**Camsap2 Calmodulin-regulated spectrin-associated protein 2 in Mus musculus**

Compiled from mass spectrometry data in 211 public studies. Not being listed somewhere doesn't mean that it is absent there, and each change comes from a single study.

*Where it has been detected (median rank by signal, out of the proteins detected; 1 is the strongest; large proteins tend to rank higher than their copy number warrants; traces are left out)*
- thalamus — #970 of 8800 (1 study)
- Hepa 1-6 cells — #980 of 7800 (1 study)
- cortical neurons (Mus musculus with West Nile virus) — #1100 of 4800 (1 study)
- forearm bone — #1400 of 6400 (1 study)
- prefrontal cortex — #1300 of 5600 (4 studies, 1000 to 1800)
- midbrain — #1300 of 5100 (1 study)
- pelvis — #1500 of 6100 (1 study)
- femur — #1600 of 6200 (1 study)
- glomeruli — #2100 of 9700 (1 study)
- reticulocytes — #1100 of 2500 (1 study)
- brain — #1700 of 5800 (34 studies, middle half 1000 to 2300)
- olfactory bulb — #1600 of 5200 (2 studies, 1000 to 2200)
- cerebral cortex — #1900 of 6500 (10 studies, middle half 1300 to 2400)
- adipose tissue — #2000 of 6500 (1 study)
- embryo head — #2200 of 7400 (1 study)
- ML-1 cells — #2200 of 7000 (1 study)
- MH22a cells — #2100 of 6300 (1 study)
- primary neurons — #2500 of 9200 (1 study)
- hippocampal CA pyramidal cell layer — #1600 of 3800 (1 study)
- cortical neurons — #2000 of 5800 (6 studies, 550 to 3200)
- hippocampal neurons — #2300 of 7300 (2 studies, 1700 to 3000)
- forebrain — #2400 of 7600 (1 study)
- striatum — #2100 of 5700 (7 studies, 460 to 2700)
- B16-F10 cells — #2300 of 7400 (1 study)
- hippocampus — #1900 of 4800 (32 studies, middle half 1700 to 2400)
- cultured hippocampal neurons — #1900 of 4400 (1 study)
- calvaria — #2000 of 4600 (1 study)
- spinal cord neural stem cells — #2100 of 5400 (1 study)
- MIN6 cells — #2700 of 8300 (1 study)
- embryonic cerebral cortex — #2300 of 6200 (2 studies)
- dentate gyrus — #1800 of 3800 (2 studies, 1400 to 2300)
- E0771 cells — #2400 of 6000 (1 study)
- hypothalamus — #2400 of 6200 (6 studies, 2200 to 2800)
- corpus callosum — #2200 of 5100 (2 studies, 2200 to 2300)
- frontal cortex — #2300 of 5400 (2 studies, 1900 to 2700)
- forebrain excitatory neurons — #2200 of 4700 (1 study)
- podocytes — #3000 of 7400 (1 study)
- dorsal root ganglion — #3200 of 7900 (3 studies, 3000 to 4100)
- mixed forebrain culture — #2100 of 3300 (1 study)
- lung fibroblasts — #3100 of 7100 (1 study)
- cerebellum — #3000 of 6600 (5 studies, 2400 to 4200)
- cortico-hippocampal neurons — #2300 of 3800 (1 study)
- neural retina — #3000 of 6200 (2 studies, 2600 to 3300)
- spinal cord stem cell cultures — #2700 of 4900 (1 study)
- NSC-34 cells — #3100 of 6300 (1 study)
- NIH-3T3 cells — #3100 of 6200 (2 studies, 2700 to 3500)
- cortical astrocytes — #3200 of 6500 (1 study)
- sciatic nerve — #3200 of 6800 (2 studies, 2300 to 4100)
- dentate gyrus granule cell layer — #2500 of 3700 (1 study)
- heart left ventricle — #2900 of 5000 (1 study)
- liver — #3300 of 6300 (12 studies, middle half 2700 to 4300)
- retina — #3200 of 5900 (6 studies, 1300 to 4300)
- B16 cells — #3100 of 5600 (1 study)
- glomerular endothelial cells — #2800 of 4000 (1 study)
- hepatoma cells — #4100 of 8600 (1 study)
- neocortex — #3200 of 5100 (1 study)
- glomerulus — #3600 of 6300 (3 studies, 3400 to 4500)
- cortex — #3300 of 5400 (2 studies, 2100 to 4500)
- liver sinusoidal endothelial cells — #3600 of 6500 (1 study)
- nucleus accumbens — #3300 of 5400 (1 study)
- brain endothelial cells — #3700 of 6400 (2 studies, 2600 to 4800)
- IMG microglial cells — #4200 of 8300 (1 study)
- brown adipose tissue — #3700 of 6300 (2 studies, 2500 to 4900)
- lung — #3700 of 6000 (6 studies, 3000 to 5700)
- neuroblastoma tumor — #4400 of 8200 (2 studies, 3900 to 4900)
- kidney glomerulus — #4600 of 8800 (1 study)
- N9 microglia — #4000 of 6300 (1 study)
- lung tumor — #3700 of 5500 (1 study)
- bone marrow-derived macrophages — #4500 of 8000 (2 studies, 4400 to 4700)
- CD4+ T cells — #4300 of 7100 (1 study)
- embryonic fibroblasts — #4300 of 6800 (9 studies, middle half 3300 to 5100)
- pancreatic cancer cells — #4400 of 7100 (1 study)
- lymph node T cells — #4400 of 7000 (1 study)
- somites — #4600 of 7500 (1 study)
- CD8+ T cells — #4700 of 7800 (2 studies, 3900 to 5500)
- anterior presomitic mesoderm — #4800 of 7500 (1 study)
- subcutaneous adipose tissue — #5200 of 8700 (1 study)
- MutuDC cells — #4500 of 6400 (1 study)
- visceral adipose tissue — #5300 of 8700 (1 study)
- C2C12 cells — #4900 of 7200 (1 study)
- spermatocytes — #4800 of 7000 (1 study)
- microglia — #4800 of 7000 (3 studies, 3800 to 4900)
- fibroblasts — #5400 of 7900 (1 study)
- spinal cord macrophages — #5800 of 8400 (1 study)

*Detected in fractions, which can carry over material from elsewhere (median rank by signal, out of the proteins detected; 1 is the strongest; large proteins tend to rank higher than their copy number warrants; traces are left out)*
- prefrontal cortex, synaptic membranes — #240 of 3100 (1 study)
- cerebellum, synaptic membranes — #300 of 3000 (1 study)
- hippocampus, synaptic membranes — #320 of 2900 (1 study)
- striatum, synaptic membranes — #430 of 3000 (1 study)
- cerebral cortex, synaptoneurosomes — #870 of 8600 (1 study)
- hippocampus, cytosol — #2300 of 7800 (1 study)

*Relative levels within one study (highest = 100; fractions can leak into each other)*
- brain 100, liver 45, kidney 40
- sciatic nerve 100, dorsal root ganglion 42, dorsal spinal cord 36, paw skin 25

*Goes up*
- FOXK1 overexpression vs empty vector, both activated with CD3/CD28 for 48 h — primary CD4+ T cells from mice transduced with a Foxk1 vector vs primary CD4+ T cells from mice transduced with an empty vector — 1.6x (n=4)
- CD3/CD28 activation for 24 h vs non-stimulated, empty vector — primary CD4+ T cells from mice transduced with an empty vector — 2.1x (n=4)
- CD3/CD28 activation for 48 h vs non-stimulated, empty vector — primary CD4+ T cells from mice transduced with an empty vector — 2.4x (n=4)
- ischemia-reperfusion injury vs sham, both on control diet — kidney of male mice — 1.7x (n=3)
- E15.5 vs E14 — neocortex lysate of CD-1 mice — 1.8x (n=3)
- Erk1 R84H vs wild-type Erk1, day 3 — NIH3T3 mouse fibroblast stable clones expressing human Erk1 — 2.4x (n=3)
- Ube2h conditional knockout vs wild type — sorted blood reticulocytes of mice — 2.4x (n=3)
- Ypel5 conditional knockout vs wild type — sorted blood reticulocytes of mice — 1.8x (n=3)
- Ube2h conditional knockout (Vav1-Cre) vs wild type — sorted blood reticulocytes of mice — 2.5x (n=3)
- Maea conditional knockout (Vav1-Cre) vs wild type — sorted blood reticulocytes of mice — 2.8x (n=2)
- pathogenic Th2 (TSLP + anti-GITR) vs classical Th2 polarisation, in HDAC1 knockout cells — in vitro polarised CD4+ T cells from spleen and lymph nodes of mice — 1.5x (n=4)

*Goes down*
- GATA-2 -77 enhancer mutant vs wild type — FACS-sorted blood progenitor cells from mice — 1.9x (n=3)
- 4 weeks vs 1 week of age — kidney of C57BL/6J mice — 1.6x (n=10)
- zygotene vs leptotene spermatocytes — sorted male germ cells from mouse testis — 2.6x (n=3)
- 4 weeks vs 1 week of age — spleen of C57BL/6J mice — 2x (n=10)

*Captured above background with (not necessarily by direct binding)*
- BirA*-p130Cas proximity labelling vs BirA* alone — streptavidin pull-downs of biotinylated proteins from mouse im-PSC-C2 pancreatic fibroblasts — quantified only in p130Cas bait (n=3)
- PSD-targeted TurboID vs no TurboID — streptavidin pull-downs from somatosensory cortex of Tlx3-Cre mice (layer 5 IT neurons) — quantified only in Tlx3 PSD (n=2)
- PSD-targeted TurboID vs no TurboID — streptavidin pull-downs from somatosensory cortex of Sim1-Cre mice (layer 5 PT neurons) — quantified only in Sim1 PSD (n=2)

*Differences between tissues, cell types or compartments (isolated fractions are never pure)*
- isolated brain endothelial cells vs full brain tissue — Mus musculus — 3.4x lower (n=4)
- GFP-positive interneurons vs GFP-negative cells, both sham — Mus musculus — 1.8x higher (n=6)
- dentate gyrus granule cells vs CA pyramidal cells — Mus musculus — 2.1x lower (n=2)
- kidney vs brain — Mus musculus — 1.4x lower (n=2)
- kidney vs brain — Mus musculus — 2.5x lower (n=2)
- liver vs brain — Mus musculus — 2.3x lower (n=2)
- nucleus vs cytosol — mouse neural stem cells — 1.7x lower (n=4)

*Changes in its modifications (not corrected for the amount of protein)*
- S1120 phosphorylation (Q8C1B1): 450 mOsm/l medium vs 350 mOsm/l control, both at 37 °C — quiescent primary lung fibroblasts from mice, grown to confluence in culture — 1.4x higher (n=2)
- S1248+T1251 phosphorylation (Q8C1B1): TrkC D240A;D242A knock-in vs wild type — cortex of 4-6 week-old mice — 1.3x higher (n=4)
- S1248+T1251 phosphorylation (Q8C1B1): TrkC D240A;D242A knock-in vs wild type — hippocampus of 4-week-old mice — 1.3x higher (n=4)
- S1285 phosphorylation (Q8C1B1): day 3 vs day 1 after plating, Erk1 R84H — mouse NIH3T3 cell clones stably expressing human Erk1 — 1.9x lower (n=3)
- S1285 phosphorylation (Q8C1B1): day 3 vs day 1 after plating, Erk1 R84S — mouse NIH3T3 cell clones stably expressing human Erk1 — 2.3x higher (n=3)
- S1285 phosphorylation (Q8C1B1): BVD-523 vs no inhibitor, Erk1 R84S, day 3 — mouse NIH3T3 cell clones stably expressing human Erk1 — 4.7x lower (n=3)
- S1285+S1291 phosphorylation (Q8C1B1): TrkC D240A;D242A knock-in vs wild type — cortex of 4-6 week-old mice — 1.4x higher (n=4)
- S1291 phosphorylation (Q8C1B1): TNF vs untreated, both insulin-stimulated — mouse 3T3-L1 adipocytes differentiated in culture — 2.8x lower (n=4)
- S1291 phosphorylation (Q8C1B1): day 3 vs day 1 after plating, wild-type Erk1 — mouse NIH3T3 cell clones stably expressing human Erk1 — 2.1x lower (n=3)
- S439 phosphorylation (Q8C1B1): chronic insulin vs untreated, both insulin-stimulated — mouse 3T3-L1 adipocytes differentiated in culture — 1.6x lower (n=4)
- S439 phosphorylation (Q8C1B1): P301S (PS19) tauopathy model vs wild type — brain (anterior left hemisphere) of mice — 1.8x higher (n=4)
- S439 phosphorylation (Q8C1B1): BVD-523 vs no inhibitor, Erk1 R84S, day 3 — mouse NIH3T3 cell clones stably expressing human Erk1 — 3.8x lower (n=3)
- S647 phosphorylation (Q8C1B1): etoposide (0.5 µM, 4 h) vs untreated — mouse embryonic stem cells grown in SILAC medium — 2.5x lower (n=2)
- S647 phosphorylation (Q8C1B1): high KCl (56 mM, 5 min) vs low KCl (5.6 mM, 5 min) — cultured hippocampal neurons from mouse embryos (DIV21) — 2.4x lower (n=4)
- S673 phosphorylation (Q8C1B1): high KCl (56 mM, 5 min) vs low KCl (5.6 mM, 5 min) — cultured hippocampal neurons from mouse embryos (DIV21) — 1.4x lower (n=4)
- S784 phosphorylation (Q8C1B1): high KCl (56 mM, 5 min) vs low KCl (5.6 mM, 5 min) — cultured hippocampal neurons from mouse embryos (DIV21) — 1.7x lower (n=4)
- S816 phosphorylation (Q8C1B1): norepinephrine (30 min) vs untreated — isolated pancreatic islets of mice — 1.5x lower (n=3)
- S818 phosphorylation (Q8C1B1): TrkC D240A;D242A knock-in vs wild type — cortex of 4-6 week-old mice — 1.4x higher (n=4)
- S818 phosphorylation (Q8C1B1): TrkC D240A;D242A knock-in vs wild type — hippocampus of 4-week-old mice — 1.4x higher (n=4)
- S818 phosphorylation (Q8C1B1): norepinephrine (30 min) vs untreated — isolated pancreatic islets of mice — 1.5x lower (n=3)
- S836 phosphorylation (Q8C1B1): insulin (100 nM, 10 min) vs no insulin, in control cells — mouse 3T3-L1 adipocytes differentiated in culture — 4.6x higher (n=6)
- S836 phosphorylation (Q8C1B1): insulin (100 nM, 10 min) vs no insulin, in dexamethasone-treated cells — mouse 3T3-L1 adipocytes differentiated in culture — 3.9x higher (n=4)
- S836 phosphorylation (Q8C1B1): insulin (100 nM, 10 min) vs no insulin, in TNF-treated cells — mouse 3T3-L1 adipocytes differentiated in culture — 3.5x higher (n=4)
- S836 phosphorylation (Q8C1B1): insulin (100 nM, 10 min) vs no insulin, in MPQ-treated cells — mouse 3T3-L1 adipocytes differentiated in culture — 4x higher (n=4); this study has 4 more such comparisons
- S836 phosphorylation (Q8C1B1): high KCl (56 mM, 5 min) vs low KCl (5.6 mM, 5 min) — cultured hippocampal neurons from mouse embryos (DIV21) — 1.5x lower (n=4)
- S836 phosphorylation (Q8C1B1): TrkC D240A;D242A knock-in vs wild type — hippocampus of 4-week-old mice — 1.4x higher (n=4)
- S836 phosphorylation (Q8C1B1): 32 °C vs 37 °C, both in 350 mOsm/l medium — quiescent primary lung fibroblasts from mice, grown to confluence in culture — 1.5x lower (n=2)
- S910 phosphorylation (Q8C1B1): high KCl (56 mM, 5 min) vs low KCl (5.6 mM, 5 min) — cultured hippocampal neurons from mouse embryos (DIV21) — 2.3x lower (n=4)
- T1187 phosphorylation (Q8C1B1): TrkC D240A;D242A knock-in vs wild type — cortex of 4-6 week-old mice — 1.4x higher (n=4)
- T1452 phosphorylation (Q8C1B1): TrkC D240A;D242A knock-in vs wild type — cortex of 4-6 week-old mice — 1.3x higher (n=4)
- T1452 phosphorylation (Q8C1B1): TrkC D240A;D242A knock-in vs wild type — hippocampus of 4-week-old mice — 1.3x higher (n=4)
- T429 phosphorylation (Q8C1B1): high KCl (56 mM, 5 min) vs low KCl (5.6 mM, 5 min) — cultured hippocampal neurons from mouse embryos (DIV21) — 2.1x lower (n=4)
- T429 phosphorylation (Q8C1B1): pilocarpine-induced status epilepticus vs mock treatment, both 4 h after, diazepam given to both — hippocampus of adult male C57BL/6N mice — 1.6x lower (n=4)
- T838 phosphorylation (Q8C1B1): insulin (100 nM, 10 min) vs no insulin, in antimycin A-treated cells — mouse 3T3-L1 adipocytes differentiated in culture — 3.4x higher (n=4)
- T839 phosphorylation (Q8C1B1): insulin (100 nM, 10 min) vs no insulin, in control cells — mouse 3T3-L1 adipocytes differentiated in culture — quantified only in control insulin (n=6)
- T839 phosphorylation (Q8C1B1): 30 min of epiblast-like cell induction vs untreated — mouse embryonic stem cells (E14TG2a) differentiated towards epiblast-like cells — quantified only in 30 min (n=4)